**RpS14a (Small ribosomal subunit protein uS11A), Drosophila melanogaster [C0HKA0]**

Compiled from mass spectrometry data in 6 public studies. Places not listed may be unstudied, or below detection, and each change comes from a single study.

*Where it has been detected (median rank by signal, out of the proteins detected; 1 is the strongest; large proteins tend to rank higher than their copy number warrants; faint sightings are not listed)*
whole body | no. 150 of 3100 (1 study)
trachea | no. 140 of 700 (1 study)
midgut | no. 280 of 1400 (3 studies, 220 to 310)

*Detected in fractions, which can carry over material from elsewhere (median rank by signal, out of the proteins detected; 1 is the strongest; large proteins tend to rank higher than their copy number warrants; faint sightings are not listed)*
S2 cells, lipid droplets | no. 120 of 4100 (1 study)
ovarian somatic cells, chromatin | no. 63 of 690 (1 study)